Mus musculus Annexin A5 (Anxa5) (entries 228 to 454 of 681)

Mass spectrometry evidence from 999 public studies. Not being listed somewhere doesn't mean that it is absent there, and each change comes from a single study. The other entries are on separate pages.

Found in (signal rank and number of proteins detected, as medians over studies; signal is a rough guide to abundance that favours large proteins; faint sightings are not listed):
Pfa1 embryonic fibroblasts | #200 of 1900 (1 study)
muscle | #280 of 3500 (3 studies, 190 to 280)
Ba/F3 cells | #330 of 4900 (3 studies, 230 to 600)
soleus muscle | #280 of 3500 (8 studies, middle half 220 to 350)
muscle-tendon junction | #280 of 3400 (1 study)
heart | #270 of 3300 (39 studies, middle half 210 to 310)
spermatogonia | #410 of 7300 (1 study)
kidney cortex | #200 of 1700 (2 studies, 120 to 280)
naive CD8+ T cells | #330 of 4700 (2 studies, 280 to 390)
activated splenocytes | #350 of 5000 (1 study)
natural killer cells | #330 of 4600 (2 studies, 280 to 380)
cortical GFP-negative cells | #310 of 3900 (2 studies, 180 to 440)
activated CD4+ T cells | #340 of 4600 (2 studies, 290 to 380)
B cells | #390 of 6000 (3 studies, 360 to 420)
lacrimal gland | #190 of 1500 (1 study)
posterior presomitic mesoderm | #450 of 7400 (1 study)
pancreatic cancer organoids | #380 of 5100 (1 study)
cancer-associated fibroblasts | #400 of 5500 (1 study)
splenic CD4+ T cells | #220 of 1700 (1 study)
brain | #350 of 4400 (48 studies, middle half 230 to 600)
anterior presomitic mesoderm | #460 of 7500 (1 study)
brainstem | #380 of 5000 (2 studies, 170 to 580)
mammary xenograft tumor (Homo sapiens with Mus musculus) | #500 of 8100 (1 study)
somites | #500 of 7500 (1 study)
striatum | #400 of 4700 (11 studies, middle half 330 to 610)
embryonic heart ventricle | #130 of 500 (1 study)
neuroblastoma tumor | #530 of 8200 (2 studies, 280 to 790)
skeletal muscle | #320 of 3000 (18 studies, middle half 220 to 440)
hematopoietic progenitor cells | #480 of 6600 (1 study)
T-cell blasts | #390 of 4100 (1 study)
hepatocytes | #450 of 5300 (4 studies, 150 to 820)
small intestine | #450 of 5200 (3 studies, 280 to 940)
retina | #350 of 3000 (16 studies, middle half 300 to 520)
prefrontal cortex | #490 of 5600 (4 studies, 440 to 530)
NSC-34 cells | #520 of 6300 (1 study)
cochlea | #240 of 1300 (1 study)
cardiac endothelial cells | #310 of 2100 (1 study)
gastric epithelial cells | #460 of 4400 (1 study)
cytotoxic T cells | #560 of 6600 (5 studies, 430 to 750)
extensor digitorum longus muscle | #410 of 3400 (2 studies, 210 to 610)
lymph node T cells | #600 of 7000 (1 study)
Paneth cells | #480 of 4600 (1 study)
motor cortex | #330 of 2100 (1 study)
cortical cultures | #380 of 2700 (2 studies, 82 to 670)
CD8+ T cells | #590 of 6500 (15 studies, middle half 460 to 660)
Paneth cells (Mus musculus with Salmonella enterica) | #500 of 4600 (1 study)
corpus callosum | #530 of 5100 (2 studies, 380 to 680)
hippocampus | #480 of 4100 (47 studies, middle half 340 to 660)
lens fiber cells | #360 of 2300 (1 study)
medial forebrain bundle | #290 of 1500 (1 study)
spleen B cells | #580 of 5900 (2 studies, 520 to 640)
marginal zone B cells | #530 of 4900 (1 study)
splenic marginal zone B cells | #540 of 4900 (1 study)
cerebral cortex | #520 of 4400 (16 studies, middle half 370 to 820)
tibialis anterior muscle | #340 of 1900 (4 studies, 190 to 420)
Neuro-2a cells | #580 of 5200 (4 studies, 340 to 840)
cortex | #400 of 2500 (5 studies, 190 to 520)
dentate gyrus granule cell layer | #490 of 3700 (1 study)
medial prefrontal cortex | #400 of 2400 (1 study)
activated B cells | #730 of 7800 (2 studies, 440 to 1000)
fetal liver HSPCs | #510 of 3800 (1 study)
Hoxb8-FL cells | #430 of 2600 (1 study)
preCFU-E bone marrow progenitors | #560 of 4400 (1 study)
J774A.1 cells (Mus musculus with Mycobacterium smegmatis) | #180 of 430 (1 study)
triceps brachii muscle | #390 of 2000 (1 study)
hippocampal CA pyramidal cell layer | #530 of 3800 (1 study)
gastrocnemius muscle | #480 of 3100 (6 studies, 340 to 830)
caudate putamen | #340 of 1500 (1 study)
feces (microbial community with Mus musculus) | #240 of 720 (2 studies, 190 to 290)
Renca cells | #270 of 920 (1 study)
colon epithelium (Mus musculus with Citrobacter rodentium) | #720 of 6300 (1 study)
activated T cells | #430 of 2300 (1 study)
embryo head | #790 of 7400 (1 study)
neocortex | #670 of 5100 (1 study)
Th2 cells | #810 of 7200 (2 studies, 660 to 960)
cardiomyocytes | #380 of 1600 (4 studies, 150 to 560)
nucleus accumbens | #400 of 1700 (4 studies, 220 to 480)
muscle satellite cells | #520 of 2700 (1 study)
quadriceps muscle | #570 of 3100 (3 studies, 500 to 620)
Th17 cells | #690 of 4600 (2 studies, 220 to 1200)
Hoxb8 progenitor cells | #720 of 4800 (1 study)
colon epithelial cells | #720 of 4700 (5 studies, 50 to 1300)
neural stem cells | #650 of 3600 (4 studies, 130 to 1900)
inhibitory forebrain neurons | #690 of 3800 (1 study)
spinal cord stem cell cultures | #800 of 4900 (1 study)
lens | #630 of 3100 (2 studies, 480 to 780)
urine | #290 of 640 (3 studies, 270 to 500)
kidney tubules | #890 of 6100 (2 studies, 630 to 1100)
tail tendon | #560 of 2300 (1 study)
blood plasma | #480 of 1700 (2 studies, 460 to 500)
head | #900 of 5800 (1 study)
blood progenitor cells | #1100 of 8300 (1 study)
mini-oocytes | #930 of 6000 (1 study)
intestinal villus | #390 of 1000 (1 study)
cerebrospinal fluid | #530 of 1900 (4 studies, 280 to 660)
primary neurons | #920 of 5000 (2 studies, 140 to 1700)
intestinal epithelial cells | #1100 of 7300 (1 study)
colon secretory progenitor cells | #450 of 1100 (1 study)
forebrain excitatory neurons | #950 of 4700 (1 study)
intestinal smooth muscle | #440 of 960 (1 study)
LSK hematopoietic stem and progenitor cells | #550 of 1500 (1 study)
lineage-negative bone marrow cells | #900 of 4000 (1 study)
reticulocytes | #730 of 2500 (1 study)
CGR8 cells | #1100 of 6000 (1 study)
intestinal crypt (Paneth cell-enriched) | #470 of 1000 (1 study)
pluripotent stem cells | #1300 of 7000 (1 study)
colonic mucus | #600 of 1500 (1 study)
skeletal muscle fibers | #670 of 1700 (2 studies, 350 to 1000)
colon enterocytes | #640 of 1500 (1 study)
colon absorptive progenitor cells | #680 of 1600 (1 study)
hippocampal neurons | #1400 of 7300 (2 studies, 67 to 2800)
colon (Mus musculus with Citrobacter rodentium) | #1300 of 4700 (1 study)
cortical neurons | #1400 of 5200 (8 studies, middle half 620 to 2000)
hippocampal graft (Homo sapiens with Mus musculus) | #1700 of 7600 (1 study)
oocytes | #1200 of 3600 (4 studies, 560 to 2500)
small intestine epithelium | #1300 of 4200 (2 studies, 330 to 2200)
intestinal crypts | #1200 of 3800 (2 studies, 400 to 2100)
embryonic cerebral cortex | #1600 of 6200 (2 studies)
cultured hippocampal neurons | #1400 of 4400 (1 study)
colon crypt stem cells | #830 of 1600 (1 study)
morula | #1400 of 4300 (2 studies, 1000 to 1700)
mixed forebrain culture | #1200 of 3300 (1 study)
cortical neurons (Mus musculus with West Nile virus) | #1600 of 4800 (1 study)
intestinal organoids | #1700 of 4600 (3 studies, 570 to 1700)
full-grown oocytes | #1800 of 3800 (2 studies, 1600 to 2000)
late 1-cell embryo | #2100 of 5200 (2 studies, 1000 to 3200)
late 2-cell embryo | #2200 of 5200 (2 studies, 840 to 3600)
bone marrow pro/pre-B cells | #2000 of 4200 (1 study)
oocytes and preimplantation embryos | #1600 of 2600 (1 study)
embryo | #2500 of 5400 (2 studies, 1500 to 3400)
blastocyst | #2300 of 4400 (3 studies, 1800 to 2900)
embryonic stem cells | #2500 of 5100 (20 studies, middle half 1600 to 3000)
round spermatids | #2900 of 6100 (2 studies, 1900 to 4000)
spermatocytes | #3200 of 7000 (1 study)
gastruloids | #2900 of 5000 (1 study)

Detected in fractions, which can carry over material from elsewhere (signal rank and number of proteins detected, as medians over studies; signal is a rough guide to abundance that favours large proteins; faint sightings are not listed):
brain microvessels, microvascular fragments | #9 of 9100 (1 study)
lung, extracellular vesicles | #5 of 2600 (1 study)
dental epithelium, nucleus | #6 of 2000 (1 study)
RAW264.7 cells, phagosomes | #11 of 2800 (1 study)
dental epithelium, cytoplasm | #6 of 790 (1 study)
mesothelial cells, cytosol | #16 of 4200 (1 study)
adipocytes, extracellular vesicles | #11 of 1800 (1 study)
4T1 cells, small extracellular vesicles | #17 of 3300 (2 studies, 7 to 27)
pancreatic cancer cells, culture medium | #20 of 2800 (1 study)
embryonic fibroblasts, cytoplasm | #18 of 2000 (1 study)
bone marrow-derived macrophages, culture medium | #17 of 1200 (1 study)
bone marrow-derived macrophages, phagosomes | #23 of 2100 (1 study)
RAW264.7 cells, extracellular vesicles | #16 of 930 (1 study)
astrocytes, culture medium | #32 of 3400 (1 study)
MIN6 cells, culture medium | #20 of 1100 (1 study)
hepatic stellate cells, cytosol | #38 of 3100 (1 study)
small intestinal epithelial cells, cytosol | #48 of 4900 (1 study)
lung, insoluble fraction | #31 of 2000 (1 study)
gonadal white adipocytes, culture medium | #59 of 6900 (1 study)
brain endothelial cells, extracellular vesicles | #51 of 4900 (1 study)
bone marrow-derived macrophages, extracellular vesicles | #21 of 830 (1 study)
cultured cancer cell lines, extracellular vesicles | #27 of 1400 (1 study)
pancreas, soluble fraction | #47 of 4000 (1 study)
spleen, amyloid fibrils | #7 of 77 (1 study)
C2C12 cells, cytoplasm | #67 of 6900 (1 study)
iKras PDAC cells, OOPS organic phase | #47 of 2600 (1 study)
T cells, extracellular vesicles | #23 of 620 (1 study)
4T1 cells, big extracellular vesicles | #23 of 620 (1 study)
lung, nuclear extract | #81 of 7400 (1 study)
bone marrow, cytoplasm | #82 of 7300 (1 study)
lung, soluble fraction | #43 of 1900 (1 study)
HCA1 hepatocellular carcinoma cells, extracellular vesicles | #25 of 560 (1 study)
dermal microvascular endothelial cells, extracellular vesicles | #66 of 3300 (1 study)
4T1 cells, microvesicles | #30 of 460 (1 study)
4T1 cells, extracellular vesicles | #47 of 1100 (1 study)
C2C12 cells, extracellular vesicles | #33 of 540 (1 study)
liver, post-nuclear supernatant | #89 of 3800 (1 study)
spleen macrophages, culture medium | #24 of 280 (1 study)
MC3T3-E1 cells, matrix vesicles | #59 of 1600 (1 study)
bone marrow neutrophils, neutrophil extracellular traps | #110 of 4600 (1 study)
Melan-a cells, culture medium | #47 of 850 (1 study)
embryonic fibroblasts, membranes | #98 of 3700 (1 study)
mouse embryonic fibroblasts, extracellular vesicles | #32 of 380 (1 study)
RAW264.7 cells, exosomes | #46 of 790 (1 study)
Tm1 cells, culture medium | #51 of 940 (1 study)
placenta, extracellular vesicles | #61 of 1200 (1 study)
primary myoblasts, cytoplasm | #110 of 3800 (1 study)
bone marrow neutrophils, neutrophil extracellular traps (Mus musculus with SFTS virus) | #120 of 4200 (1 study)
MH-S cells, extracellular vesicles | #130 of 4300 (1 study)
T-cell blasts, exosomes | #110 of 3100 (1 study)
SCLC cells, extracellular vesicles | #120 of 2300 (1 study)
liver, membranes | #150 of 3500 (1 study)
MC3T3-E1 osteoblasts, extracellular vesicles | #69 of 650 (1 study)
blood plasma, extracellular vesicles | #73 of 670 (1 study)
striatum, crude synaptosomes | #81 of 830 (1 study)
tail tendon, soluble fraction | #150 of 2600 (1 study)
kidney, extracted fraction | #140 of 2300 (1 study)
E0771 LM2 cells, plasma membrane | #180 of 3300 (1 study)
cerebral cortex, cytosol | #270 of 8200 (1 study)
blood serum, extracellular vesicles (Mus musculus with Leishmania infantum) | #51 of 280 (1 study)
primary hepatocytes, insoluble fraction | #140 of 2200 (1 study)
bronchoalveolar lavage fluid, extracellular vesicles | #56 of 330 (1 study)
gastrocnemius muscle, soluble fraction | #210 of 4300 (1 study)
spinal cord, insoluble fraction | #200 of 3800 (1 study)
bone marrow-derived dendritic cells, phagosomes | #150 of 2300 (1 study)
lung, integral membranes | #150 of 2200 (1 study)
embryonic fibroblasts, chromatin gradient fraction 4 | #140 of 1900 (1 study)
67NR cells, extracellular vesicles | #74 of 510 (1 study)
B16-F10 cells, extracellular vesicles | #120 of 1400 (2 studies, 86 to 160)
skeletal muscle, cytosol | #130 of 1500 (1 study)
liver, cytoplasm | #290 of 6600 (1 study)
bone marrow, membranes | #330 of 8500 (1 study)
hippocampus, cytosol | #330 of 7800 (1 study)
tail tendon, high salt/SDS extract | #130 of 1100 (1 study)
mesothelial cells, membranes | #290 of 6000 (1 study)
3T3-J2 fibroblasts, culture medium | #130 of 1100 (1 study)
hippocampus, senile plaques | #62 of 250 (1 study)
brain, extracellular vesicles | #170 of 1700 (4 studies, 150 to 180)
heart, amyloid fibrils | #74 of 310 (1 study)
brain, synaptic vesicles | #240 of 3100 (1 study)
skeletal muscle, soluble fraction | #240 of 3100 (1 study)
brain and spinal cord, myelin | #290 of 4400 (1 study)
hippocampus, plaque penumbra 1 | #83 of 360 (1 study)
sciatic nerve, myelin | #140 of 1000 (1 study)
9091 pancreatic cancer cells, culture medium | #240 of 2700 (1 study)
striatum, synaptosomes | #410 of 7800 (1 study)
hippocampus, P2 membrane fraction | #250 of 2900 (1 study)
T-cell blasts, T-cell immunological synaptosomes | #270 of 3300 (1 study)
8661 pancreatic cancer cells, culture medium | #240 of 2600 (1 study)
hepatocytes, culture medium | #180 of 1400 (1 study)
brain, amyloid plaques | #120 of 610 (1 study)
brain, synaptoneurosomes | #320 of 4300 (1 study)